**RAB3A (Ras-related protein Rab-3A) in Bos taurus [P11023]**

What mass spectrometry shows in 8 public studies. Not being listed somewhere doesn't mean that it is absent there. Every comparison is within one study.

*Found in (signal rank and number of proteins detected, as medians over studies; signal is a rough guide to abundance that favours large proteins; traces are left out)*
* cerebral cortex — #160 of 1200 (1 study)
* vitreous humor — #330 of 1200 (1 study)
* anterior pituitary — #880 of 3800 (1 study)
* arcuate nucleus — #1000 of 4300 (1 study)
* submandibular gland — #1500 of 3100 (1 study)
* kidney — #2800 of 5200 (1 study)

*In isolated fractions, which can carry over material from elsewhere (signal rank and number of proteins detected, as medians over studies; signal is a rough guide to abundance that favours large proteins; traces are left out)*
* rod outer segments, membranes — #92 of 2900 (1 study)
* retinal rod outer segment discs, soluble fraction — #27 of 140 (1 study)
* retinal rod outer segment discs, membranes — #62 of 380 (1 study)
* vitreous humor, extracellular vesicles — #240 of 970 (1 study)